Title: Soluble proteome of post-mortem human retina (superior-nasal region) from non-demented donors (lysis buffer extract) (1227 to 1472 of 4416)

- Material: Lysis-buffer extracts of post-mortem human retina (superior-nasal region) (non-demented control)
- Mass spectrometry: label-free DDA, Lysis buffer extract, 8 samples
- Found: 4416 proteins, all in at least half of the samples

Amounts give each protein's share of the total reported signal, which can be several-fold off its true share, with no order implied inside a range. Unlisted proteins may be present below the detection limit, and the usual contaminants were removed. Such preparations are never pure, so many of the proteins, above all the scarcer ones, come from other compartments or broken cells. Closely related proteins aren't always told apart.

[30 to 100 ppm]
gene name	protein	known location
ABCA8	ABC-type organic anion transporter ABCA8	cell membrane and basolateral cell membrane
ACTR1A	Alpha-centractin	cytoplasm and cytoskeleton
ACTR1B	Beta-centractin	cytoplasm and cytoskeleton
ACTR2	Actin-related protein 2	cytoplasm and cytoskeleton
ADPRS	ADP-ribosylhydrolase ARH3	nucleus and cytoplasm
AGT	Angiotensinogen	secreted
AK2	Adenylate kinase 2, mitochondrial	mitochondrion
AKR1C2	Aldo-keto reductase family 1 member C2	cytoplasm and cytosol
ALDH16A1	Aldehyde dehydrogenase family 16 member A1	
AMBP	Protein AMBP	secreted and endoplasmic reticulum
ANK3	Ankyrin-3	cytoplasm and cytoskeleton
ANXA7	Annexin A7	
AOC3	Amine oxidase [copper-containing] 3	cell membrane
ATL1	Atlastin-1	endoplasmic reticulum and Golgi
ATP1B3	Sodium/potassium-transporting ATPase subunit beta-3	apical cell membrane and basolateral cell membrane
ATP2B1	Plasma membrane calcium-transporting ATPase 1	cell membrane and basolateral cell membrane
ATP2B2	Plasma membrane calcium-transporting ATPase 2	cell membrane and synapse
ATP6V1C1	V-type proton ATPase subunit C 1	cytoplasmic vesicle and secretory vesicle
ATP6V1G1	V-type proton ATPase subunit G 1	apical cell membrane
ATP8A1	Phospholipid-transporting ATPase IA	cytoplasmic vesicle and secretory vesicle
ATRN	Attractin	cell membrane and secreted
BCAT2	Branched-chain-amino-acid aminotransferase, mitochondrial	mitochondrion
BCKDHA	2-oxoisovalerate dehydrogenase subunit alpha, mitochondrial	mitochondrion
BTBD8	BTB/POZ domain-containing protein 8	cell projection and axon
BTD	Biotinidase	secreted and extracellular space
CADM4	Cell adhesion molecule 4	membrane
CAPN1	Calpain-1 catalytic subunit	cytoplasm and cell membrane
CAPNS1	Calpain small subunit 1	cytoplasm and cell membrane
CAPRIN1	Caprin-1	cytoplasm and cytoplasmic ribonucleoprotein granule
CAVIN1	Caveolae-associated protein 1	membrane and caveola
CD47	Leukocyte surface antigen CD47	cell membrane
CEMIP2	Cell surface hyaluronidase CEMIP2	cell membrane
CETN2	Centrin-2	cytoplasm and cytoskeleton
CFI	Complement factor I	secreted and extracellular space
CISD1	CDGSH iron-sulfur domain-containing protein 1	mitochondrion
CKM	Creatine kinase M-type	cytoplasm
CLINT1	Clathrin interactor 1	cytoplasm and perinuclear region
CLIP2	CAP-Gly domain-containing linker protein 2	cytoplasm and cytoskeleton
CMBL	Carboxymethylenebutenolidase homolog	cytoplasm and cytosol
CMPK1	UMP-CMP kinase	nucleus and cytoplasm
CNDP1	Beta-Ala-His dipeptidase	secreted
COPS6	COP9 signalosome complex subunit 6	nucleus and cytoplasm
CPNE3	Copine-3	nucleus and cytoplasm
CPNE6	Copine-6	cytoplasm and cell membrane
CPQ	Carboxypeptidase Q	endoplasmic reticulum and Golgi
CSRP2	Cysteine and glycine-rich protein 2	nucleus
CTBP2	C-terminal-binding protein 2	nucleus and synapse
CTNNA2	Catenin alpha-2	cell membrane and cytoplasm
CTSA	Lysosomal protective protein	lysosome
CTSH	Pro-cathepsin H	lysosome
DECR1	2,4-dienoyl-CoA reductase [(3E)-enoyl-CoA-producing], mitochondrial	mitochondrion
DERL1	Derlin-1	endoplasmic reticulum
DMTN	Dematin	cytoplasm and cytosol
DNAJC5	DnaJ homolog subfamily C member 5	cytoplasm and cytosol
DNAJC9	DnaJ homolog subfamily C member 9	nucleus and cytoplasm
DNM1	Dynamin-1	cell membrane and membrane
DNPH1	5-hydroxymethyl-dUMP N-hydrolase	cytoplasm and nucleus
DPP10	Inactive dipeptidyl peptidase 10	cell membrane
DPY30	Protein dpy-30 homolog	nucleus and Golgi
DSTN	Destrin	
DTNA	Dystrobrevin alpha	cytoplasm and synapse
DUT	Deoxyuridine 5'-triphosphate nucleotidohydrolase, mitochondrial	nucleus and mitochondrion
DYNC1LI2	Cytoplasmic dynein 1 light intermediate chain 2	cytoplasm and cytoskeleton
DYNLT3	Dynein light chain Tctex-type 3	nucleus and cytoplasm
EMC2	ER membrane protein complex subunit 2	endoplasmic reticulum
EMC8	ER membrane protein complex subunit 8	endoplasmic reticulum
ENSA	Alpha-endosulfine	cytoplasm
FAH	Fumarylacetoacetase	
FAM136A	Protein FAM136A	
FHIT	Bis(5'-adenosyl)-triphosphatase	cytoplasm and mitochondrion
FSCN2	Fascin-2	cytoplasm and cytoskeleton
GALT	Galactose-1-phosphate uridylyltransferase	
GAS7	Growth arrest-specific protein 7	cytoplasm
GDAP1	Ganglioside-induced differentiation-associated protein 1	mitochondrion and cytoplasm
GLRX5	Glutaredoxin-related protein 5, mitochondrial	mitochondrion
GLS	Glutaminase kidney isoform, mitochondrial	mitochondrion and cytoplasm
GMPR	GMP reductase 1	
GNG7	Guanine nucleotide-binding protein G(I)/G(S)/G(O) subunit gamma-7	cell membrane
GOLGA8N	Golgin subfamily A member 8N	
GPX3	Glutathione peroxidase 3	secreted
GRPEL1	GrpE protein homolog 1, mitochondrial	mitochondrion
GSTM1	Glutathione S-transferase Mu 1	cytoplasm
GSTZ1	Maleylacetoacetate isomerase	cytoplasm
GUCA1A	Guanylyl cyclase-activating protein 1	membrane and photoreceptor inner segment
GYG1	Glycogenin-1	cytoplasm and nucleus
HDGFL3	Hepatoma-derived growth factor-related protein 3	nucleus
HEPACAM	Hepatic and glial cell adhesion molecule	cytoplasm and cell membrane
HMGCS2	Hydroxymethylglutaryl-CoA synthase, mitochondrial	mitochondrion
HMGN1	Non-histone chromosomal protein HMG-14	nucleus and cytoplasm
HNRNPA0	Heterogeneous nuclear ribonucleoprotein A0	nucleus
HNRNPLL	Heterogeneous nuclear ribonucleoprotein L-like	
HOMER3	Homer protein homolog 3	cytoplasm and postsynaptic density
HSBP1	Heat shock factor-binding protein 1	nucleus
HSD17B4	Peroxisomal multifunctional enzyme type 2	peroxisome
HSPA12A	Heat shock 70 kDa protein 12A	cytoplasm and nucleus
IGHM	Immunoglobulin heavy constant mu	secreted and cell membrane
IGSF21	Immunoglobulin superfamily member 21	postsynaptic cell membrane
IMPDH1	Inosine-5'-monophosphate dehydrogenase 1	cytoplasm and nucleus
INPP5K	Inositol polyphosphate 5-phosphatase K	endoplasmic reticulum and cytoplasm
IPO7	Importin-7	cytoplasm and nucleus
ISCA2	Iron-sulfur cluster assembly 2 homolog, mitochondrial	mitochondrion
ISCU	Iron-sulfur cluster assembly enzyme ISCU	mitochondrion and cytoplasm
ISYNA1	Inositol-3-phosphate synthase 1	cytoplasm
ITM2C	Integral membrane protein 2C	lysosome and cell membrane
KARS1	Lysine--tRNA ligase	cytoplasm and cytosol
KIAA1671	Uncharacterized protein KIAA1671	
LAMTOR5	Ragulator complex protein LAMTOR5	lysosome and cytoplasm
LDHD	Probable D-lactate dehydrogenase, mitochondrial	mitochondrion
LGALS3	Galectin-3	cytoplasm and nucleus
LPCAT1	Lysophosphatidylcholine acyltransferase 1	endoplasmic reticulum and Golgi
LRG1	Leucine-rich alpha-2-glycoprotein	secreted
LRPAP1	Alpha-2-macroglobulin receptor-associated protein	rough endoplasmic reticulum lumen and endoplasmic reticulum
LSM6	U6 snRNA-associated Sm-like protein LSm6	cytoplasm and nucleus
LSM7	U6 snRNA-associated Sm-like protein LSm7	nucleus
LSR	Lipolysis-stimulated lipoprotein receptor	cell membrane and cell junction
LZTS1	Leucine zipper putative tumor suppressor 1	cytoplasm and cell membrane
LZTS3	Leucine zipper putative tumor suppressor 3	synapse and postsynaptic density
MAN2C1	Alpha-mannosidase 2C1	cytoplasm
MAPRE3	Microtubule-associated protein RP/EB family member 3	cytoplasm and cytoskeleton
MARCKSL1	MARCKS-related protein	cytoplasm and cytoskeleton
MARS1	Methionine--tRNA ligase, cytoplasmic	cytoplasm and cytosol
MBLAC2	Acyl-coenzyme A thioesterase MBLAC2	endoplasmic reticulum and cell membrane
MRPL44	Large ribosomal subunit protein mL44	mitochondrion
MSI1	RNA-binding protein Musashi homolog 1	cytoplasm and nucleus
MT-CO2	Cytochrome c oxidase subunit 2	mitochondrion
MT1F	Metallothionein-1F	
MT2A	Metallothionein-2	
MTAP	S-methyl-5'-thioadenosine phosphorylase	cytoplasm and nucleus
MTARC1	Mitochondrial amidoxime-reducing component 1	mitochondrion and membrane
MVP	Major vault protein	cytoplasm and nucleus
MYO6	Unconventional myosin-VI	Golgi and nucleus
NAE1	NEDD8-activating enzyme E1 regulatory subunit	cell membrane
NANS	N-acetylneuraminate-9-phosphate synthase	
NAP1L1	Nucleosome assembly protein 1-like 1	nucleus and melanosome
NAPA	Alpha-soluble NSF attachment protein	cell membrane
NAPB	Beta-soluble NSF attachment protein	membrane
NASP	Nuclear autoantigenic sperm protein	cytoplasm and nucleus
NCEH1	Neutral cholesterol ester hydrolase 1	cell membrane and microsome
NCK2	Cytoplasmic protein NCK2	cytoplasm and endoplasmic reticulum
NDRG1	Protein NDRG1	cytoplasm and cytosol
NDUFS3	NADH dehydrogenase [ubiquinone] iron-sulfur protein 3, mitochondrial	mitochondrion
NDUFS5	NADH dehydrogenase [ubiquinone] iron-sulfur protein 5	mitochondrion
NFU1	NFU1 iron-sulfur cluster scaffold homolog, mitochondrial	mitochondrion and cytoplasm
NME3	Nucleoside diphosphate kinase 3	mitochondrion and cytoplasm
NOL3	Nucleolar protein 3	nucleus and nucleolus
NT5DC3	5'-nucleotidase domain-containing protein 3	
NUCKS1	Nuclear ubiquitous casein and cyclin-dependent kinase substrate 1	nucleus and chromosome
NUDC	Nuclear migration protein nudC	cytoplasm and cytoskeleton
NUDT21	Cleavage and polyadenylation specificity factor subunit 5	nucleus and cytoplasm
OMG	Oligodendrocyte-myelin glycoprotein	cell membrane
PAFAH1B1	Platelet-activating factor acetylhydrolase IB subunit beta	cytoplasm and cytoskeleton
PAFAH1B2	Platelet-activating factor acetylhydrolase IB subunit alpha2	cytoplasm
PCBP2	Poly(rC)-binding protein 2	nucleus and cytoplasm
PDE6D	Retinal rod rhodopsin-sensitive cGMP 3',5'-cyclic phosphodiesterase subunit delta	cytoplasm and cytosol
PDLIM1	PDZ and LIM domain protein 1	cytoplasm and cytoskeleton
PDLIM3	PDZ and LIM domain protein 3	cytoplasm and myofibril
PFKFB2	6-phosphofructo-2-kinase/fructose-2,6-bisphosphatase 2	
PGK2	Phosphoglycerate kinase 2	cytoplasm
PHB1	Prohibitin 1	mitochondrion and nucleus
PHF5A	PHD finger-like domain-containing protein 5A	nucleus
PIN1	Peptidyl-prolyl cis-trans isomerase NIMA-interacting 1	nucleus and cytoplasm
PIR	Pirin	nucleus and cytoplasm
POLR2A	DNA-directed RNA polymerase II subunit RPB1	nucleus and cytoplasm
POLR2B	DNA-directed RNA polymerase II subunit RPB2	nucleus
POR	NADPH--cytochrome P450 reductase	endoplasmic reticulum
PPAT	Amidophosphoribosyltransferase	
PPIH	Peptidyl-prolyl cis-trans isomerase H	nucleus and cytoplasm
PPIL3	Peptidyl-prolyl cis-trans isomerase-like 3	
PPM1H	Protein phosphatase 1H	nucleus and cytoplasm
PPP1R12A	Protein phosphatase 1 regulatory subunit 12A	cytoplasm and cytoskeleton
PRKRA	Interferon-inducible double-stranded RNA-dependent protein kinase activator A	cytoplasm and perinuclear region
PROM1	Prominin-1	apical cell membrane and cell projection
PRRC2C	Protein PRRC2C	cytoplasm and stress granule
PSMC2	26S proteasome regulatory subunit 7	cytoplasm
PSMC3	26S proteasome regulatory subunit 6A	cytoplasm and nucleus
PSMD1	26S proteasome non-ATPase regulatory subunit 1	
PSMD4	26S proteasome non-ATPase regulatory subunit 4	
PSMD8	26S proteasome non-ATPase regulatory subunit 8	
PURB	Transcriptional regulator protein Pur-beta	nucleus
RAB5A	Ras-related protein Rab-5A	cell membrane and early endosome membrane
RARS1	Arginine--tRNA ligase, cytoplasmic	cytoplasm and cytosol
RBBP4	Histone-binding protein RBBP4	nucleus and chromosome
RBKS	Ribokinase	cytoplasm and nucleus
RDH10	Retinol dehydrogenase 10	microsome membrane and endoplasmic reticulum
RPL14	Large ribosomal subunit protein eL14	cytoplasm
RPL26	Large ribosomal subunit protein uL24	cytoplasm
RPL27	Large ribosomal subunit protein eL27	cytoplasm and cytosol
RPL27A	Large ribosomal subunit protein uL15	cytoplasm
RPL30	Large ribosomal subunit protein eL30	cytoplasm
RPL36	Large ribosomal subunit protein eL36	cytoplasm and cytosol
RPLP0	Large ribosomal subunit protein uL10	nucleus and cytoplasm
RPS11	Small ribosomal subunit protein uS17	cytoplasm and nucleus
RPS9	Small ribosomal subunit protein uS4	cytoplasm and nucleus
RUVBL1	RuvB-like 1	nucleus and nucleoplasm
SARNP	SAP domain-containing ribonucleoprotein	nucleus
SCAMP3	Secretory carrier-associated membrane protein 3	membrane
SCCPDH	Saccharopine dehydrogenase-like oxidoreductase	
SEC13	Protein SEC13 homolog	cytoplasmic vesicle and copii-coated vesicle membrane
SEC14L2	SEC14-like protein 2	cytoplasm and nucleus
SEMA7A	Semaphorin-7A	cell membrane
SEPTIN8	Septin-8	cytoplasm and cytoskeleton
SHISA6	Protein shisa-6	membrane and postsynaptic density
SIRPA	Tyrosine-protein phosphatase non-receptor type substrate 1	membrane
SLC1A4	Neutral amino acid transporter A	membrane and melanosome
SLC25A36	Solute carrier family 25 member 36	mitochondrion
SLK	STE20-like serine/threonine-protein kinase	cytoplasm
SNAP29	Synaptosomal-associated protein 29	cytoplasm and Golgi
SNRPB	Small nuclear ribonucleoprotein-associated proteins B and B'	cytoplasm and cytosol
SNTB2	Beta-2-syntrophin	membrane and cytoplasmic vesicle
SNX2	Sorting nexin-2	early endosome membrane and cell projection
SPECC1	Cytospin-B	nucleus and membrane
SRP14	Signal recognition particle 14 kDa protein	cytoplasm
SRP54	Signal recognition particle subunit SRP54	nucleus and cytoplasm
SRSF9	Serine/arginine-rich splicing factor 9	nucleus
SSBP1	Single-stranded DNA-binding protein, mitochondrial	mitochondrion
STAM	Signal transducing adapter molecule 1	cytoplasm and early endosome membrane
STOML2	Stomatin-like protein 2, mitochondrial	cell membrane and mitochondrion
SUMF2	Inactive C-alpha-formylglycine-generating enzyme 2	endoplasmic reticulum
SUMO3	Small ubiquitin-related modifier 3	cytoplasm and nucleus
SUOX	Sulfite oxidase, mitochondrial	mitochondrion
SYN2	Synapsin-2	synapse
TARS1	Threonine--tRNA ligase 1, cytoplasmic	cytoplasm
TCEAL3	Transcription elongation factor A protein-like 3	nucleus
TKFC	Triokinase/FMN cyclase	
TLN2	Talin-2	cytoplasm and cell junction
TNIK	TRAF2 and NCK-interacting protein kinase	nucleus and cytoplasm
TOLLIP	Toll-interacting protein	cytoplasm and endosome
TPD52	Tumor protein D52	
TPPP3	Tubulin polymerization-promoting protein family member 3	cytoplasm and cytoskeleton
TPT1	Translationally-controlled tumor protein	cytoplasm
TSNAX	Translin-associated protein X	cytoplasm and perinuclear region
UBXN7	UBX domain-containing protein 7	nucleus
UQCRH	Cytochrome b-c1 complex subunit 6, mitochondrial	mitochondrion
UROD	Uroporphyrinogen decarboxylase	cytoplasm and cytosol
USO1	General vesicular transport factor p115	cytoplasm and cytosol
USP10	Ubiquitin carboxyl-terminal hydrolase 10	cytoplasm and nucleus
USP7	Ubiquitin carboxyl-terminal hydrolase 7	nucleus and cytoplasm
VAPB	Vesicle-associated membrane protein-associated protein B/C	endoplasmic reticulum
VASP	Vasodilator-stimulated phosphoprotein	cytoplasm and cytoskeleton
VDAC3	Non-selective voltage-gated ion channel VDAC3	mitochondrion and membrane
VPS4A	Vacuolar protein sorting-associated protein 4A	late endosome membrane and midbody
WDR12	Ribosome biogenesis protein WDR12	nucleus and nucleolus
WFS1	Wolframin	endoplasmic reticulum and cytoplasmic vesicle
YARS1	Tyrosine--tRNA ligase, cytoplasmic	cytoplasm and nucleus
YBX3	Y-box-binding protein 3	cytoplasm and nucleus
ZYX	Zyxin	cytoplasm and cytoskeleton